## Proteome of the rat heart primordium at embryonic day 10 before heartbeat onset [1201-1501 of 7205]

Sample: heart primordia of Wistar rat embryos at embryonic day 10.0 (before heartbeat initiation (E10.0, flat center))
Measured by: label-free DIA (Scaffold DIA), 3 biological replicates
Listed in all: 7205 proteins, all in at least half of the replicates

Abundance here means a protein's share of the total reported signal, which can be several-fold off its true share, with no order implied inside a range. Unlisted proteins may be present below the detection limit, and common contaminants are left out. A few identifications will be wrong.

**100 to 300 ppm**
symbol	accession	protein
Cenpf	E9PT83	Centromere protein F

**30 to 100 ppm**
symbol	accession	name
Acadl	P15650	Long-chain specific acyl-CoA dehydrogenase, mitochondrial
Acat2	Q5XI22	Acetyl-CoA acetyltransferase, cytosolic
Adprh	Q02589	ADP-ribosylhydrolase ARH1
Ago2	Q9QZ81	Protein argonaute-2
Agrn	P25304	Agrin
Aip	Q5FWY5	AH receptor-interacting protein
Akap2	Q5U301	A-kinase anchor protein 2
Aldoc	P09117	Fructose-bisphosphate aldolase C
Ampd2	Q02356	AMP deaminase 2
Anapc2	B2RYJ1	Anaphase-promoting complex subunit 2
Anxa1	P07150	Annexin A1
Ap1m1	Q32Q06	AP-1 complex subunit mu-1
Arf6	P62332	ADP-ribosylation factor 6
Arhgap1	D4A6C5	Rho GTPase-activating protein 1
Arid3a	B5DEX9	AT-rich interaction domain 3A
Arid3b	D3ZGC2	AT rich interactive domain 3B (Bright like) (Predicted)
Arl1	P61212	ADP-ribosylation factor-like protein 1
Arl8b	Q66HA6	ADP-ribosylation factor-like protein 8B
Arpc1a	Q99PD4	Actin-related protein 2/3 complex subunit 1A
Arpc5	Q4KLF8	Actin-related protein 2/3 complex subunit 5
Arpc5l	A1L108	Actin-related protein 2/3 complex subunit 5-like protein
Ash2l	A0A0G2JT90	ASH2-like histone lysine methyltransferase complex subunit
Asns	P49088	Asparagine synthetase [glutamine-hydrolyzing]
Atp2b1	P11505	Plasma membrane calcium-transporting ATPase 1
Atxn2	F1M049	Ataxin 2
Bcas2	B5DFM8	Pre-mRNA-splicing factor SPF27
Ccar1	D4A2P1	Cell division cycle and apoptosis regulator 1
Cd2bp2	B4F786	CD2 antigen (Cytoplasmic tail) binding protein 2 (Predicted), isoform CRA_a
Cdc16	Q4V884	CDC16 cell division cycle 16 homolog (S. cerevisiae)
Cdc40	A0A0G2K0C5	Cell division cycle 40
Cdk9	Q641Z4	Cyclin-dependent kinase 9
Cdv3	Q5XIM5	Protein CDV3 homolog
Celf1	Q4QQT3	CUGBP Elav-like family member 1
Cep192	D4A3X0	Centrosomal protein 192
Cgn	D4A4X4	Cingulin
Chd7	D3ZAP7	DNA helicase
Cit	E9PSL7	Citron rho-interacting kinase
Clpb	Q9WTT2	Mitochondrial disaggregase
Clpx	Q5U2U0	ATP-dependent clpX-like chaperone, mitochondrial
Cmpk1	Q4KM73	UMP-CMP kinase
Cnn2	D3ZRX9	Calponin
Cnot9	Q5PQL2	CCR4-NOT transcription complex subunit 9
Comt	P22734	Catechol O-methyltransferase
Copg2	D4ABY2	Coatomer subunit gamma-2
Coro7	O35828	Coronin-7
Cotl1	B0BNA5	Coactosin-like protein
Crk	Q63768	Adapter molecule crk
Crnkl1	P63155	Crooked neck-like protein 1
Csnk1a1	P97633	Casein kinase I isoform alpha
Csnk2b	P67874	Casein kinase II subunit beta
Cstf2	A0A0G2K6F9	Cleavage stimulation factor subunit 2
Ctbp2	Q9EQH5	C-terminal-binding protein 2
Ctr9	G3V897	CTR9 homolog, Paf1/RNA polymerase II complex component
Ctsl	P07154	Procathepsin L
Cwf19l1	D3Z863	CWF19-like 1, cell cycle control (S. pombe) (Predicted)
Dab2	O88797	Disabled homolog 2
Dbnl	Q9JHL4	Drebrin-like protein
Dcaf13	F1M7P1	DDB1- and CUL4-associated factor 13
Ddah2	Q6MG60	Putative hydrolase DDAH2
Ddx10	D3ZBY5	RNA helicase
Ddx20	F1MAM8	RNA helicase
Dhx37	D4A1R0	DEAH-box helicase 37
Diaph1	F1M775	Protein diaphanous homolog 1
Dimt1	G3V7R8	rRNA adenine N(6)-methyltransferase
Dnajc13	D3ZN27	DnaJ heat shock protein family (Hsp40) member C13
Dnajc3	Q9R0T3	DnaJ homolog subfamily C member 3
Dnttip2	D3ZHM7	Deoxynucleotidyltransferase, terminal,-interacting protein 2
Dpysl5	Q9JHU0	Dihydropyrimidinase-related protein 5
Dst	D3ZC56	Dystonin
Dync1li2	Q62698	Cytoplasmic dynein 1 light intermediate chain 2
Eed	B5DF02	Embryonic ectoderm development
Efhd2	Q4FZY0	EF-hand domain-containing protein D2
Efl1	D3ZXJ5	Elongation factor-like GTPase 1
Ehmt1	A0A0G2K889	Euchromatic histone lysine methyltransferase 1
Eif2b4	Q63186	Translation initiation factor eIF2B subunit delta
Eif4a2	Q5RKI1	Eukaryotic initiation factor 4A-II
Eif4g3	A0A0G2JY73	Eukaryotic translation initiation factor 4 gamma, 3
Elac2	Q8CGS5	Zinc phosphodiesterase ELAC protein 2
Elp3	D4ACM1	Elongator complex protein 3
Enah	A0A0G2K6I4	ENAH, actin regulator
Eps15l1	D3ZJR1	Epidermal growth factor receptor pathway substrate 15-like 1
Erp29	P52555	Endoplasmic reticulum resident protein 29
Esd	B0BNE5	S-formylglutathione hydrolase
Exosc9	Q4QR75	Exosome complex component RRP45
F1M265	F1M265	Uncharacterized protein
Faf1	Q924K2	FAS-associated factor 1
Fip1l1	Q5U317	Pre-mRNA 3'-end-processing factor FIP1
Fkbp2	D3ZZR9	Peptidylprolyl isomerase
Fkbp9	Q66H94	Peptidyl-prolyl cis-trans isomerase FKBP9
Fnbp1l	Q2HWF0	Formin-binding protein 1-like
Ftl1	P02793	Ferritin light chain 1
Fxr2	B1H2A6	FMR1 autosomal homolog 2
G6pdx	P05370	Glucose-6-phosphate 1-dehydrogenase
Gbf1	F1M8X9	Golgi brefeldin A-resistant guanine nucleotide exchange factor 1
Get3	G3V9T7	ATPase Get3
Glyr1	Q5RKH0	Cytokine-like nuclear factor N-PAC
Gnas	Q63803	Guanine nucleotide-binding protein G(s) subunit alpha isoforms XLas
Gnl1	Q6MG06	Guanine nucleotide-binding protein-like 1
Gnl3l	D3ZMZ9	G protein nucleolar 3-like
Golm1	D4AEL2	Golgi membrane protein 1
Gpd2	P35571	Glycerol-3-phosphate dehydrogenase, mitochondrial
Grpel1	P97576	GrpE protein homolog 1, mitochondrial
Gsn	Q68FP1	Gelsolin
Gspt1	Q6AYD5	Eukaryotic peptide chain release factor GTP-binding subunit ERF3B-like
Hadhb	Q60587	Trifunctional enzyme subunit beta, mitochondrial
Hapln1	P03994	Hyaluronan and proteoglycan link protein 1
Hdac2	F7ENH8	Histone deacetylase 2
Herc4	Q5PQN1	Probable E3 ubiquitin-protein ligase HERC4
Hgs	Q9JJ50	Hepatocyte growth factor-regulated tyrosine kinase substrate
Hist3h2ba	D3ZNZ9	Histone H2B
Hprt1	P27605	Hypoxanthine-guanine phosphoribosyltransferase
Hsd17b10	O70351	3-hydroxyacyl-CoA dehydrogenase type-2
Hspa14	Q6AYB4	Heat shock 70 kDa protein 14
Iah1	Q711G3	Isoamyl acetate-hydrolyzing esterase 1 homolog
Idh3B	Q68FX0	Isocitrate dehydrogenase [NAD] subunit beta, mitochondrial
Ik	Q66HG8	Protein Red
Impdh1	D3ZLZ7	Inosine-5'-monophosphate dehydrogenase 1
Ivd	P12007	Isovaleryl-CoA dehydrogenase, mitochondrial
Ivns1abp	A0A0G2K427	Influenza virus NS1A binding protein (Predicted), isoform CRA_b
Kif20b	D3ZX13	Kinesin family member 20B
Kif2c	Q62909	Kinesin-like protein KIF2C
Kifc1	Q5XI63	Kinesin-like protein KIFC1
Klc1	P37285	Kinesin light chain 1
Krr1	A1A5R3	KRR1 small subunit processome component
Lama1	D4A409	Laminin subunit alpha 1
Lasp1	Q99MZ8	LIM and SH3 domain protein 1
Lbr	O08984	Delta(14)-sterol reductase LBR
Lig3	A0A096MKE9	DNA ligase
Lin7c	Q792I0	Protein lin-7 homolog C
Lmna	P48679	Prelamin-A/C
LOC100912534	G3V678	DNA-directed RNA polymerases I, II, and III subunit RPABC3
LOC108348065	D3ZVD8	Histone deacetylase 6
Lpp	Q5XI07	Lipoma-preferred partner homolog
Lrpap1	Q99068	Alpha-2-macroglobulin receptor-associated protein
Lsm3	D4A7U6	U6 snRNA-associated Sm-like protein LSm3
Lsm6	D3ZG07	RCG51654, isoform CRA_a
Ltv1	Q68FR7	Protein LTV1 homolog
M0R7E6	M0R7E6	Arsenite-resistance protein 2
Maoa	P21396	Amine oxidase [flavin-containing] A
Mapk14	P70618	Mitogen-activated protein kinase 14
Mcmbp	B1H268	Mini-chromosome maintenance complex-binding protein
Metap1	D3ZE72	Methionine aminopeptidase
Metap2	P38062	Methionine aminopeptidase 2
Mia2	A0A0G2K2J9	MIA SH3 domain ER export factor 2
Mia3	A0A0G2JVM2	MIA SH3 domain ER export factor 3
Morf4l1	Q6AYU1	Mortality factor 4-like protein 1
Morf4l2	Q6QI89	Mortality factor 4-like protein 2
Mtap	Q7TP15	S-methyl-5'-thioadenosine phosphorylase
Mtor	P42346	Serine/threonine-protein kinase mTOR
Myg1	Q641W2	MYG1 exonuclease
Naa25	Q6QI44	N-alpha-acetyltransferase 25, NatB auxiliary subunit
Nap1l1	Q9Z2G8	Nucleosome assembly protein 1-like 1
Ncaph	D4A8M7	Condensin complex subunit 2
Nckap1	P55161	Nck-associated protein 1
Ndufa10	Q561S0	NADH dehydrogenase [ubiquinone] 1 alpha subcomplex subunit 10, mitochondrial
Ndufa13	D3ZE15	NADH dehydrogenase [ubiquinone] 1 alpha subcomplex subunit 13
Ndufa9	Q5BK63	NADH dehydrogenase [ubiquinone] 1 alpha subcomplex subunit 9, mitochondrial
Ndufb5	D4A565	Complex I-SGDH
Ndufs3	D3ZG43	Complex I-30kD
Ndufs4	Q5XIF3	NADH dehydrogenase [ubiquinone] iron-sulfur protein 4, mitochondrial
Nek9	A0A0G2K8N9	NIMA-related kinase 9
Nisch	Q4G017	Nischarin
Nln	P42676	Neurolysin, mitochondrial
Nsa2	Q9QYU7	Ribosome biogenesis protein NSA2 homolog
Nsd1	D4AA06	Nuclear receptor binding SET domain protein 1 (Predicted), isoform CRA_a
Nt5c2	D3ZMY7	Cytosolic purine 5'-nucleotidase
Nudt21	Q4KM65	Cleavage and polyadenylation specificity factor subunit 5
Nup35	Q68FY1	Nucleoporin NUP35
Nup54	P70582	Nuclear pore complex protein Nup54
Nup62	P17955	Nuclear pore glycoprotein p62
Nup85	Q4QQS8	Nuclear pore complex protein Nup85
Nvl	D3ZTY9	Nuclear VCP-like
Nxf1	O88984	Nuclear RNA export factor 1
Opa1	Q2TA68	Dynamin-like GTPase OPA1, mitochondrial
P4ha1	P54001	Prolyl 4-hydroxylase subunit alpha-1
Pacsin2	Q9QY17	Protein kinase C and casein kinase substrate in neurons 2 protein
Padi2	P20717	Protein-arginine deiminase type-2
Pald1	D3ZCT5	Phosphatase domain-containing, paladin 1
Pc	P52873	Pyruvate carboxylase, mitochondrial
Pcm1	A0A0G2K0X1	Pericentriolar material 1
Pdcd4	Q9JID1	Programmed cell death protein 4
Pdcl3	Q4KLJ8	Phosducin-like protein 3
Pdlim7	Q9Z1Z9	PDZ and LIM domain protein 7
Pds5a	A4L9P7	Sister chromatid cohesion protein PDS5 homolog A
Phax	Q63068	Phosphorylated adapter RNA export protein
Plg	Q01177	Plasminogen
Plk1	Q62673	Serine/threonine-protein kinase PLK1
Plod2	Q811A3	Procollagen-lysine,2-oxoglutarate 5-dioxygenase 2
Plrg1	Q9WUC8	Pleiotropic regulator 1
Pmpca	P20069	Mitochondrial-processing peptidase subunit alpha
Pmpcb	Q03346	Mitochondrial-processing peptidase subunit beta
Pnpt1	G3V6G7	Polynucleotide phosphorylase 1
Pola2	O89043	DNA polymerase alpha subunit B
Ppie	B0BMU0	Peptidyl-prolyl cis-trans isomerase E
Ppme1	Q4FZT2	Protein phosphatase methylesterase 1
Ppp1cc	P63088	Serine/threonine-protein phosphatase PP1-gamma catalytic subunit
Ppp4r2	D4A8H5	Protein phosphatase 4, regulatory subunit 2
Ppp6r3	F1MAH5	Protein phosphatase 6, regulatory subunit 3
Ppwd1	D3ZVP6	Peptidylprolyl isomerase domain and WD repeat containing 1 (Predicted)
Prps1	P60892	Ribose-phosphate pyrophosphokinase 1
Psap	P10960	Prosaposin
Psme4	A0A0G2KAX0	Proteasome activator subunit 4
Psrc1	Q3KR66	Proline/serine-rich coiled-coil protein 1
Ptms	P04550	Parathymosin
Ptpa	B2RYQ2	Serine/threonine-protein phosphatase 2A activator
Ptpn13	G3V9S3	Tyrosine-protein phosphatase non-receptor type 13
Pum1	D3Z8L5	Pumilio RNA-binding family member 1
Pus7	D4ADZ9	Pseudouridine synthase 7
Pycr3	Q5PQJ6	Pyrroline-5-carboxylate reductase 3
Rab11b	O35509	Ras-related protein Rab-11B
Rab2a	P05712	Ras-related protein Rab-2A
Rab5c	B0BNK1	RAB5C, member RAS oncogene family
Rbm22	Q4V7D7	Pre-mRNA-splicing factor RBM22
Rbm26	D3ZRG7	RNA-binding motif protein 26
Rbm27	F1M1R4	RNA-binding motif protein 27
Rbm28	D4A5K7	RNA-binding motif protein 28
Rbm3	Q925G0	RNA-binding protein 3
Rbm34	Q5M9F1	RNA-binding protein 34
Rbm5	B2GV05	RNA-binding protein 5
Rbm6	D4ACW0	RNA-binding motif protein 6
Rbpms	A0A8I6G705	RNA-binding protein with multiple splicing
Rcor2	Q5FWT8	REST corepressor 2
Recql	Q6AYJ1	ATP-dependent DNA helicase Q1
Rfc2	Q641W4	Replication factor C subunit 2
Rfc3	Q5M830	Replication factor C (Activator 1) 3
Rfc4	B4F778	Replication factor C (Activator 1) 4 (Predicted), isoform CRA_a
Riox2	Q8CFC1	Ribosomal oxygenase 2
Rnf20	D3ZYQ9	E3 ubiquitin protein ligase
Rnf40	Q8CJB9	E3 ubiquitin-protein ligase BRE1B
Rpf2	B0BN82	Ribosome production factor 2 homolog
Rpl10	Q6PDV7	Large ribosomal subunit protein uL16
Rpl29	P25886	Large ribosomal subunit protein eL29
Rpl37a	P61515	Large ribosomal subunit protein eL43
Rpl3l	D4A9G1	Ribosomal protein L3-like
Rrp7a	D4AE65	Ribosomal RNA-processing 7 homolog A
Rrp9	B0BND5	RNA, U3 small nucleolar interacting protein 2 (Predicted), isoform CRA_a
Rsf1	D3ZGQ8	Remodeling and spacing factor 1
Rsl1d1l1	M0RCH8	Ribosomal L1 domain-containing protein 1-like
Safb	O88453	Scaffold attachment factor B1
Samm50	Q6AXV4	Sorting and assembly machinery component 50 homolog
Scrib	D3ZWS0	Scribble planar cell polarity protein
Sdhb	P21913	Succinate dehydrogenase [ubiquinone] iron-sulfur subunit, mitochondrial
Skic8	Q4V7A0	Superkiller complex protein 8
Slc25a13	F1LZW6	Electrogenic aspartate/glutamate antiporter SLC25A13, mitochondrial
Slc3a2	Q794F9	Amino acid transporter heavy chain SLC3A2
Snrpb2	B5DEQ4	RCG27500, isoform CRA_c
Snrpc	D3ZCL3	U1 small nuclear ribonucleoprotein C
Snx1	Q99N27	Sorting nexin-1
Srsf10	Q4KM38	FUS interacting protein (Serine-arginine rich) 1
Strbp	Q9JKU6	Spermatid perinuclear RNA-binding protein
Stub1	A6HD62	E3 ubiquitin-protein ligase CHIP
Suclg2	F1LPV8	Succinate--CoA ligase
Surf4	Q7TP91	Surfeit locus protein 1
Sympk	A0A0G2K1E5	Symplekin
Taf7	B0BN78	TATA-box binding protein associated factor 7
Tbc1d15	F7EZ89	TBC1 domain family, member 15
Tbcd	F1M1D5	Tubulin-specific chaperone D
Tex10	D4A401	Testis expressed gene 10 (Predicted)
Tfam	Q91ZW1	Transcription factor A, mitochondrial
Tfg	Q6AYR1	RCG52996, isoform CRA_a
Tgm2	Q9WVJ6	Protein-glutamine gamma-glutamyltransferase 2
Thoc2	A0A0G2K8V3	THO complex subunit 2
Timeless	Q9Z2Y1	Protein timeless homolog
Timm44	O35094	Mitochondrial import inner membrane translocase subunit TIM44
Timm50	D3ZJX5	Mitochondrial import inner membrane translocase subunit TIM50
Tmed10	Q63584	Transmembrane emp24 domain-containing protein 10
Tomm40	Q75Q40	Mitochondrial import receptor subunit TOM40 homolog
Trim33	D3ZUK4	Tripartite motif-containing 33
Trip13	Q5XHZ9	Pachytene checkpoint protein 2 homolog
Ttc1	Q66H09	Tetratricopeptide repeat domain 1
Ttc37	D3ZL50	Tetratricopeptide repeat domain 37
Twf1	Q5RJR2	Twinfilin-1
Ubap2	A0A0G2JYI7	Ubiquitin-associated protein 2
Ube2e2	D3ZYE1	Ubiquitin-conjugating enzyme E2E 2
Ubxn1	Q499N6	UBX domain-containing protein 1
Uchl3	Q91Y78	Ubiquitin carboxyl-terminal hydrolase isozyme L3
Uchl5	A0A0G2K2A5	Ubiquitin carboxyl-terminal hydrolase
Usp19	Q6J1Y9	Ubiquitin carboxyl-terminal hydrolase 19
Utp15	A2RRU3	U3 small nucleolar RNA-associated protein 15 homolog
Utp18	D3ZNH2	UTP18 small subunit processome component
Vps26a	Q6AY86	Vacuolar protein sorting-associated protein 26A
Wdr3	D4A106	WD repeat domain 3
Wdr46	Q6MGC3	BING4 protein
Wdr5	Q498M4	WD repeat-containing protein 5
Wipi2	Q6AY57	WD repeat domain phosphoinositide-interacting protein 2
Wnk1	Q9JIH7	Serine/threonine-protein kinase WNK1
Xab2	Q99PK0	Pre-mRNA-splicing factor SYF1
Xirp1	D4ABA9	Xin actin-binding repeat-containing 1
Xpo4	D3ZQI6	Exportin 4
Xrcc5	G3V817	X-ray repair cross-complementing protein 5
Xrcc6	E9PT85	ATP-dependent DNA helicase 2 subunit 1
Yap1	Q2EJA0	Transcriptional coactivator YAP1
Ybx3	Q62764	Y-box-binding protein 3
Ythdf3	D3ZIY3	YTH N(6)-methyladenosine RNA-binding protein 3
Zcchc3	D3ZZ10	Zinc finger CCHC-type containing 3
Zfp706	A0A0G2K1A1	Zinc finger protein 706
Zmym2	D4A3R6	Zinc finger MYM-type-containing 2
Zpr1	D3ZWN1	Similar to zinc finger protein (Predicted)
Zranb2	O35986	Zinc finger Ran-binding domain-containing protein 2
Zw10	Q4V8C2	Centromere/kinetochore protein zw10 homolog